== Rattus norvegicus LOC108348074, Collagen alpha-1(XV) chain-like ==

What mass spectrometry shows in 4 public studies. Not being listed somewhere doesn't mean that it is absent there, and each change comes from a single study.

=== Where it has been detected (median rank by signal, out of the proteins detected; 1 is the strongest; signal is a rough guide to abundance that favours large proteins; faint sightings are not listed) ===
cerebrospinal fluid  rank 310 of 990 (1 study)
colon  rank 850 of 1800 (1 study)
neurointermediate lobe of pituitary  rank 2900 of 7400 (2 studies, 1800 to 3900)